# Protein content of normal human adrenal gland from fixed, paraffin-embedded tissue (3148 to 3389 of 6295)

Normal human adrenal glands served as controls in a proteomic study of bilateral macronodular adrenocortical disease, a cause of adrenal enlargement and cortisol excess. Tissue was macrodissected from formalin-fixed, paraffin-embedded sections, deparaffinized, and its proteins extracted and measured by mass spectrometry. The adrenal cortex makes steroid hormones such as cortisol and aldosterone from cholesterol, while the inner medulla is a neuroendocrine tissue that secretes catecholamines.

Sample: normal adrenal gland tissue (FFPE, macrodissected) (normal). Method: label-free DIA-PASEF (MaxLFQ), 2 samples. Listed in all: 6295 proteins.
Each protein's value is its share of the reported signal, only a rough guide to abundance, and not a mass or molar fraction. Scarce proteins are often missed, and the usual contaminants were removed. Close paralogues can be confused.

• NOP14; 47 ppm
• EIF3K; 47 ppm
• ARHGEF17; 47 ppm
• MRPL48; 47 ppm
• EXOC5; 47 ppm
• FUT11; 47 ppm
• PF4; 47 ppm
• SDHAF1; 47 ppm
• HDGFL2; 47 ppm
• PLVAP; 47 ppm
• AGPAT3; 47 ppm
• ALDH1A3; 47 ppm
• PAQR7; 47 ppm
• LRPAP1; 47 ppm
• IPO7; 47 ppm
• ARHGEF6; 47 ppm
• SEL1L; 47 ppm
• MTREX; 47 ppm
• CASKIN2; 47 ppm
• OS9; 47 ppm
• PMM2; 47 ppm
• JUP; 47 ppm
• RANBP3; 47 ppm
• POLR2B; 47 ppm
• NOB1; 47 ppm
• EDC4; 47 ppm
• MTA2; 47 ppm
• HMOX1; 47 ppm
• YKT6; 47 ppm
• POLR2G; 47 ppm
• CNTN1; 47 ppm
• APP; 47 ppm
• RNASEL; 47 ppm
• ATP2B1; 46 ppm
• COMTD1; 46 ppm
• ALCAM; 46 ppm
• PIP4K2A; 46 ppm
• GOLGB1; 46 ppm
• AMACR; 46 ppm
• TMED1; 46 ppm
• PELP1; 46 ppm
• NPEPL1; 46 ppm
• REPS2; 46 ppm
• PKN2; 46 ppm
• TRAPPC6B; 46 ppm
• MARK2; 46 ppm
• COA7; 46 ppm
• SYP; 46 ppm
• MBNL2; 46 ppm
• CAMSAP2; 46 ppm
• HYDIN; 46 ppm
• BRI3; 46 ppm
• POMT2; 46 ppm
• NAAA; 46 ppm
• PQBP1; 46 ppm
• ITIH3; 46 ppm
• RTCA; 46 ppm
• EML3; 46 ppm
• TIAL1; 46 ppm
• SFXN4; 46 ppm
• MRPS17; 46 ppm
• UNC119B; 46 ppm
• ERGIC2; 46 ppm
• EEFSEC; 46 ppm
• KIFBP; 46 ppm
• NSUN2; 46 ppm
• DDX42; 46 ppm
• COQ3; 46 ppm
• MFN1; 46 ppm
• SV2A; 46 ppm
• FAM210B; 46 ppm
• VPS33B; 46 ppm
• ENPEP; 46 ppm
• EIF2B5; 46 ppm
• HECTD1; 46 ppm
• ARHGEF40; 46 ppm
• NCDN; 46 ppm
• EDF1; 46 ppm
• ENPP2; 46 ppm
• TMEM41A; 46 ppm
• NPC2; 45 ppm
• TMEM259; 45 ppm
• ATXN2; 45 ppm
• PEG10; 45 ppm
• PPP1R18; 45 ppm
• STAG2; 45 ppm
• ICMT; 45 ppm
• RTN1; 45 ppm
• PARVB; 45 ppm
• MAP7; 45 ppm
• ENDOD1; 45 ppm
• FIP1L1; 45 ppm
• MRPL9; 45 ppm
• DOCK8; 45 ppm
• SGF29; 45 ppm
• SLC16A7; 45 ppm
• RECQL; 45 ppm
• KIF2A; 45 ppm
• COMMD7; 45 ppm
• HMGCS1; 45 ppm
• ATP6AP2; 45 ppm
• MTAP; 45 ppm
• AKAP9; 45 ppm
• GDF10; 45 ppm
• SYNE1; 45 ppm
• CLASP2; 45 ppm
• RBMXL1; 45 ppm
• IGKV3-15; 45 ppm
• SIGMAR1; 45 ppm
• PPM1B; 45 ppm
• PPM1A; 45 ppm
• FARS2; 45 ppm
• ANTXR1; 45 ppm
• PTPN9; 45 ppm
• PRPF40A; 45 ppm
• KPNA6; 45 ppm
• SLC16A1; 45 ppm
• LDHD; 45 ppm
• SMAP1; 45 ppm
• GALE; 45 ppm
• DBR1; 45 ppm
• GFUS; 45 ppm
• REXO2; 45 ppm
• MIDEAS; 45 ppm
• RALGAPB; 45 ppm
• GLTP; 45 ppm
• PLA2G4C; 45 ppm
• RBM12B; 45 ppm
• DNAJC16; 45 ppm
• IFT27; 45 ppm
• SMC5; 45 ppm
• MAP2K3; 44 ppm
• SELENOT; 44 ppm
• ZNF189; 44 ppm
• CCDC91; 44 ppm
• CYP2U1; 44 ppm
• FAM120C; 44 ppm
• MT-ND5; 44 ppm
• NFASC; 44 ppm
• BABAM2; 44 ppm
• PPM1F; 44 ppm
• RER1; 44 ppm
• GLRX3; 44 ppm
• NOSTRIN; 44 ppm
• SYNJ2BP; 44 ppm
• ABCF2; 44 ppm
• RPP30; 44 ppm
• SAP18; 44 ppm
• SCFD2; 44 ppm
• MRPS31; 44 ppm
• PAXX; 44 ppm
• PIGT; 44 ppm
• BZW2; 44 ppm
• PHKG2; 44 ppm
• NAGA; 44 ppm
• DYSF; 44 ppm
• STXBP5; 44 ppm
• PTBP2; 44 ppm
• NFIA; 44 ppm
• MRPL18; 44 ppm
• UVRAG; 44 ppm
• QTRT1; 44 ppm
• MAP3K20; 44 ppm
• KIF5C; 44 ppm
• MRPS6; 44 ppm
• GOLGA4; 44 ppm
• COQ10B; 44 ppm
• MAZ; 44 ppm
• EPPK1; 44 ppm
• GDAP1; 44 ppm
• YARS2; 44 ppm
• ATP8A1; 44 ppm
• C3orf33; 44 ppm
• DFFA; 44 ppm
• SLC25A40; 44 ppm
• MYB; 44 ppm
• PSMD4; 44 ppm
• CHORDC1; 44 ppm
• PGAM5; 44 ppm
• PNMA8B; 43 ppm
• CLPTM1L; 43 ppm
• RNMT; 43 ppm
• MFSD1; 43 ppm
• MRPS21; 43 ppm
• SRPRA; 43 ppm
• PAWR; 43 ppm
• MAP7D1; 43 ppm
• TEX10; 43 ppm
• COX15; 43 ppm
• TP53BP2; 43 ppm
• PSPH; 43 ppm
• SEPTIN8; 43 ppm
• RMND1; 43 ppm
• RFC3; 43 ppm
• EGLN1; 43 ppm
• RAB24; 43 ppm
• NELFB; 43 ppm
• FXN; 43 ppm
• VBP1; 43 ppm
• NUDCD3; 43 ppm
• LYPLA2; 43 ppm
• GABARAP; 43 ppm
• PLGRKT; 43 ppm
• TSC2; 43 ppm
• PPFIBP1; 43 ppm
• CNOT9; 43 ppm
• NT5C1A; 43 ppm
• PARD3; 43 ppm
• NEDD4L; 43 ppm
• ASAP1; 43 ppm
• MANBA; 43 ppm
• HEMK2; 43 ppm
• FUS; 43 ppm
• RUFY3; 43 ppm
• NT5C2; 43 ppm
• TNS3; 43 ppm
• HIF1AN; 43 ppm
• VSNL1; 43 ppm
• MRPL44; 43 ppm
• C2orf69; 43 ppm
• PTCD1; 43 ppm
• PHKA1; 43 ppm
• SYVN1; 43 ppm
• EOGT; 43 ppm
• LSM14A; 43 ppm
• FAM120B; 43 ppm
• KIF16B; 43 ppm
• PPP1R21; 43 ppm
• ABRAXAS2; 43 ppm
• INPP5K; 43 ppm
• CD109; 43 ppm
• SLC29A1; 43 ppm
• TP53BP1; 43 ppm
• FMO3; 43 ppm
• BAK1; 43 ppm
• TXNDC12; 43 ppm
• RAVER1; 43 ppm
• EMG1; 43 ppm
• ATRN; 42 ppm
• LIPE; 42 ppm
• FKBP11; 42 ppm
• SP100; 42 ppm